Commd4 (COMM domain-containing protein 4), Mus musculus [Q9CQ02]

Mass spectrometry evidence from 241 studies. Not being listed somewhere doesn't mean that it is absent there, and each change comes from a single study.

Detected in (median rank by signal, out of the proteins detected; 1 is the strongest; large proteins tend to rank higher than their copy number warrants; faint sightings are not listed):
  splenic red pulp macrophages; #1800 of 6400 (1 study)
  N9 microglia; #1800 of 6300 (1 study)
  peritoneal macrophages; #1900 of 6800 (1 study)
  Th2 cells; #2000 of 7200 (1 study)
  alveolar macrophages; #1500 of 4000 (1 study)
  microglia; #2000 of 6000 (9 studies, middle half 1700 to 2100)
  C2C12 myotubes; #1600 of 3600 (1 study)
  Hoxb8-derived macrophages; #2000 of 5100 (2 studies, 1700 to 2200)
  C2C12 cells; #2300 of 7200 (1 study)
  calvarial osteoblasts; #2000 of 4800 (1 study)
  saliva; #1400 of 2200 (1 study)
  cultured microglia; #2700 of 7000 (1 study)
  iKras PDAC cells; #2300 of 5100 (1 study)
  BV-2 cells; #2800 of 7100 (2 studies, 2100 to 3400)
  preosteoclasts; #2400 of 5600 (1 study)
  colon; #3100 of 8800 (3 studies, 2900 to 4600)
  cortical astrocytes; #2700 of 6500 (1 study)
  subcutaneous white adipose tissue; #2800 of 7100 (2 studies, 2500 to 3200)
  peritoneal exudate cells; #2300 of 4700 (1 study)
  RAW264.7 cells (Mus musculus with Streptococcus suis); #1800 of 2800 (1 study)
  bone marrow-derived macrophages; #2700 of 6300 (6 studies, 2000 to 4200)
  ML-1 cells; #2800 of 7000 (1 study)
  hematopoietic progenitor cells; #2800 of 6600 (1 study)
  cortex; #2800 of 6700 (1 study)
  B16 cells; #2600 of 5600 (1 study)
  Neuro-2a cells; #3000 of 7200 (2 studies, 2100 to 3800)
  pluripotent stem cells; #2900 of 7000 (1 study)
  skeletal muscle; #3000 of 7500 (2 studies, 1800 to 4300)
  AML12 cells; #2700 of 5800 (2 studies, 2300 to 3100)
  Hoxb8 progenitor cells; #2400 of 4800 (1 study)
  macrophages; #2600 of 5500 (2 studies, 2000 to 3300)
  MIN6 cells; #3300 of 8300 (1 study)
  Ba/F3 cells; #2600 of 5300 (2 studies, 2600 to 2700)
  astrocytes; #2900 of 6200 (1 study)
  glomeruli; #3700 of 9700 (1 study)
  skin fibroblasts; #2700 of 5400 (1 study)
  IMG microglial cells; #3300 of 7700 (2 studies, 2900 to 3700)
  pancreatic islets; #3200 of 7200 (2 studies, 3000 to 3500)
  blood progenitor cells; #3500 of 8300 (1 study)
  tendon; #2300 of 3600 (1 study)
  visceral adipose tissue; #3600 of 8700 (1 study)
  kidney; #3200 of 6600 (10 studies, middle half 2900 to 3500)
  immortalized bone marrow-derived macrophages; #2600 of 4400 (1 study)
  fetal liver HSPCs; #2200 of 3300 (1 study)
  gonadal adipose tissue; #3100 of 6400 (1 study)
  subcutaneous adipose tissue; #3700 of 8700 (1 study)
  hepatoma cells; #3700 of 8600 (1 study)
  cultured hippocampal neurons; #2600 of 4400 (1 study)
  diaphragm; #3100 of 6100 (1 study)
  epididymal white adipose tissue; #3100 of 6200 (3 studies, 2200 to 3200)
  spinal cord stem cell cultures; #3500 of 7700 (1 study)
  liver; #3200 of 6300 (30 studies, middle half 2800 to 3500)
  paw skin; #3300 of 6900 (2 studies, 3100 to 3600)
  small intestine; #3100 of 6000 (2 studies, 2900 to 3400)
  hypothalamus; #3400 of 7100 (3 studies, 2000 to 3400)
  pancreas; #3500 of 7400 (2 studies, 3200 to 3800)
  AML cells; #3100 of 5600 (1 study)
  spinal cord; #3000 of 5400 (2 studies, 2200 to 3800)
  NIH-3T3 cells; #3400 of 6800 (3 studies, 3300 to 3500)
  spleen; #3800 of 8100 (7 studies, 2800 to 4100)
  GT1-7 cells; #2600 of 3700 (1 study)
  NSC-34 cells; #3400 of 6300 (1 study)
  T cells; #3600 of 7400 (1 study)
  gonadal white adipocytes; #3700 of 7600 (1 study)
  primary neurons; #4100 of 9200 (1 study)
  liver sinusoidal endothelial cells; #3400 of 6500 (1 study)
  brown adipose tissue; #3300 of 6000 (4 studies, 2200 to 4300)
  T-cell blasts; #2800 of 4100 (1 study)
  mast cells; #3500 of 6600 (1 study)
  blastocyst; #2800 of 4200 (1 study)
  RAW264.7 cells; #3100 of 5100 (2 studies, 2600 to 3600)
  CD4+ T cells; #3600 of 6600 (4 studies, 3000 to 4900)
  peritoneal mast cells; #3000 of 4700 (1 study)
  spinal cord macrophages; #4000 of 8400 (1 study)
  stomach; #3900 of 7700 (2 studies, 3800 to 4000)
  nucleus accumbens; #3300 of 5400 (1 study)
  cortical cultures; #2900 of 4200 (1 study)
  embryo head; #3800 of 7400 (1 study)
  bEnd.3 cells; #3300 of 5600 (1 study)
  nucleus pulposus; #2900 of 4300 (1 study)
  embryonic stem cells; #3700 of 6800 (8 studies, middle half 3300 to 4600)
  lung fibroblasts; #3800 of 7100 (1 study)
  heart; #3400 of 5700 (4 studies, 1400 to 4300)
  MutuDC cells; #3600 of 6400 (1 study)
  calvaria; #3100 of 4600 (1 study)
  lung; #3900 of 7400 (8 studies, middle half 3600 to 4100)
  B cells; #3800 of 6800 (2 studies, 3300 to 4300)
  Hepa 1-6 cells; #4000 of 7800 (1 study)
  brain endothelial cells; #3900 of 7200 (1 study)
  kidney tubules; #3700 of 6600 (1 study)
  thymus; #4100 of 7900 (2 studies, 3300 to 4900)
  activated B cells; #4100 of 7800 (2 studies, 3600 to 4600)
  brain; #3900 of 7200 (12 studies, middle half 3600 to 4300)
  colon epithelial cells; #3200 of 4700 (1 study)
  activated splenocytes; #3300 of 5000 (1 study)
  heart left ventricle; #3300 of 5000 (1 study)
  CD8+ T cells; #4000 of 7100 (7 studies, 3100 to 4900)
  adipose tissue; #3800 of 6500 (1 study)
  hippocampus; #3900 of 6700 (9 studies, middle half 3100 to 4100)
  immortalized macrophages; #3300 of 4900 (1 study)
  fibroblasts; #4200 of 7900 (1 study)
  podocytes; #4100 of 7400 (1 study)
  striatum; #3800 of 6500 (3 studies, 3400 to 6000)
  pelvis; #3700 of 6100 (1 study)
  lung tumor; #3600 of 5500 (1 study)
  large intestine; #4100 of 7300 (1 study)
  γδT17 cells; #3700 of 6100 (1 study)
  embryo; #3600 of 5700 (1 study)
  forearm bone; #3800 of 6400 (1 study)
  ovary; #4000 of 6900 (2 studies, 3900 to 4100)
  LLC cells; #3600 of 5500 (1 study)
  prefrontal cortex; #3800 of 6200 (1 study)
  femur; #3800 of 6200 (1 study)
  MEF cells; #3500 of 5100 (1 study)
  lymph node T cells; #4100 of 7000 (1 study)
  sciatic nerve; #4100 of 7000 (3 studies, 3500 to 4400)
  midbrain; #3500 of 5100 (1 study)
  neocortex; #3600 of 5100 (1 study)
  E0771 cells; #3900 of 6000 (1 study)
  pancreatic cancer cells; #4200 of 7100 (1 study)
  hippocampal neurons; #4300 of 7300 (2 studies, 3400 to 5100)
  cerebellum; #4200 of 6900 (3 studies, 4100 to 4700)
  bone marrow; #4400 of 7600 (2 studies, 4000 to 4800)
  intestine; #4500 of 7800 (2 studies, 4300 to 4700)
  cortical neurons; #3800 of 5400 (1 study)
  cytotoxic T cells; #4200 of 6800 (3 studies, 3600 to 4200)
  MH22a cells; #4100 of 6300 (1 study)
  hepatocytes; #4500 of 7700 (2 studies, 4400 to 4600)
  embryonic fibroblasts; #4300 of 6900 (10 studies, middle half 3000 to 4600)
  thalamus; #4900 of 8800 (1 study)
  cerebral cortex; #4400 of 7000 (5 studies, 3400 to 5000)
  primary myoblasts; #4100 of 6000 (1 study)
  retina; #4500 of 6900 (2 studies, 3900 to 5200)
  mammary xenograft tumor (Homo sapiens with Mus musculus); #5100 of 8300 (1 study)
  muscle stem cells; #4700 of 6900 (1 study)
  anterior presomitic mesoderm; #5000 of 7800 (1 study)
  somites; #5000 of 7800 (1 study)
  posterior presomitic mesoderm; #5000 of 7800 (1 study)
  dorsal root ganglion; #5400 of 8800 (2 studies, 4800 to 6000)
  intestinal epithelial cells; #5000 of 7300 (1 study)
  B16-F10 cells; #5100 of 7400 (1 study)
  forebrain; #5200 of 7600 (1 study)
  thoracic aorta; #5500 of 7900 (1 study)
  kidney glomerulus; #5800 of 8800 (1 study)
  testis; #5700 of 8400 (3 studies, 4900 to 6500)

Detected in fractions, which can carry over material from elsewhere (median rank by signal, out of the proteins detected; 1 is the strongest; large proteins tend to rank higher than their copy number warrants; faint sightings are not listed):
  brain microvessels, microvascular fragments; #1900 of 9100 (1 study)
  gonadal white adipocytes, culture medium; #1900 of 6900 (1 study)

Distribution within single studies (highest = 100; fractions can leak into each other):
  BV-2 cells 100, microglia 97, cultured microglia 49
  liver 100, kidney 95, gonadal adipose tissue 83, subcutaneous white adipose tissue 83, down to heart 38
  fractions of neural stem cells: cytosol 100, whole 57, nucleus 10

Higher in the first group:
  activated vs naive [primary B cells from mouse lymph nodes]: 2.1x (n=3)
  day 3 vs day 0 of reprogramming, wild-type [mouse embryonic fibroblasts and early iPSC colonies during reprogramming with Yamanaka factors]: 1.8x (n=3)
  day 3 vs day 0 of reprogramming, CYLD-deficient [mouse embryonic fibroblasts and early iPSC colonies during reprogramming with Yamanaka factors]: 1.9x (n=3)
  HCC recurrence vs no recurrence [distant normal liver tissue of mice with hepatocellular carcinoma]: 2.7x (n=7)
  p300/CBP double knockout (day 5) vs wild type [tibialis anterior skeletal muscle of adult mice]: 1.5x (n=3)

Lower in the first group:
  wild-type C. rodentium-attached cells (6 dpi) vs uninfected [EpCAM+ colonic epithelial cells sorted from distal colon of C57BL/6 mice]: 1.6x (n=3)
  CRM12 C. rodentium-attached cells (6 dpi) vs uninfected [EpCAM+ colonic epithelial cells sorted from distal colon of C57BL/6 mice]: 1.8x (n=3)
  Clpp knockout vs control, both with non-targeting siRNA [immortalized mouse embryonic fibroblasts]: quantified only in control (n=3)
  Lonp1 siRNA knockdown (48 h) vs non-targeting siRNA [immortalized mouse embryonic fibroblasts]: quantified only in control (n=3)
  Clpp knockout plus Lonp1 knockdown vs control [immortalized mouse embryonic fibroblasts]: quantified only in control (n=3)
  24 h of epiblast-like cell induction vs untreated [mouse embryonic stem cells (E14TG2a) differentiated towards epiblast-like cells]: 1.5x (n=4)
  48 h of epiblast-like cell induction vs untreated [mouse embryonic stem cells (E14TG2a) differentiated towards epiblast-like cells]: 2.2x (n=4)
  72 h of epiblast-like cell induction vs untreated [mouse embryonic stem cells (E14TG2a) differentiated towards epiblast-like cells]: 1.7x (n=4)
  serum/LIF steady state vs 2iL ground state [mouse E14Tg2a embryonic stem cells]: quantified only in 2iL ground state (n=3)
  epiblast-like stem cells (72 h) vs 2iL ground state [mouse E14Tg2a embryonic stem cells]: 1.6x (n=3)
  2iL to serum/LIF for 3 days vs 2iL [mouse E14Tg2a embryonic stem cells]: 1.6x (n=3)
  2iL to serum/LIF for 7 days vs 2iL [mouse E14Tg2a embryonic stem cells]: 1.6x (n=3)
  type 2 diabetes (DMSO vehicle) vs healthy control [hippocampus of adult mice]: 2.9x (n=4)
  14-week-old vs 4-week-old females [sciatic nerve of C57BL/6J mice]: 1.6x (n=3)
  early diplotene vs late pachytene spermatocytes [sorted male germ cells from mouse testis]: 1.9x (n=3)

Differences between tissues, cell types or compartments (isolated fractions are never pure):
  nucleus vs whole cell input [mouse neural stem cells]: 5.5x lower (n=4)
  nucleus vs cytosol [mouse neural stem cells]: 10x lower (n=4)